## CKAP4, Cytoskeleton associated protein 4, Canis lupus [F1PEI2]

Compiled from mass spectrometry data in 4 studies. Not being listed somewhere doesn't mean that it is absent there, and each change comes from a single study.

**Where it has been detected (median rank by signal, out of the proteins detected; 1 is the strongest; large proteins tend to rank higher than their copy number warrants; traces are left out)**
  MDCK cells (Canis lupus familiaris with Influenza A virus) — no. 120 of 1300 (1 study)
  SI-6 cells (Canis lupus familiaris with Influenza A virus) — no. 130 of 1300 (1 study)
  mammary tumor — no. 400 of 2000 (1 study)

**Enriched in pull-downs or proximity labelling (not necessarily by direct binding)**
  OSBP-TurboID vs wild-type cells without TurboID [streptavidin pull-downs from canine MDCK cells stably expressing OSBP-TurboID-HA vs streptavidin pull-downs from wild-type canine MDCK cells without TurboID]: 7x (n=3)
  claudin 10b pull-down vs GFP alone [anti-GFP pull-downs from MDCK-C7 cells expressing tagged human claudins or GFP]: 3.4x (n=4)
  claudin 24 pull-down vs GFP alone [anti-GFP pull-downs from MDCK-C7 cells expressing tagged human claudins or GFP]: 2.7x (n=4)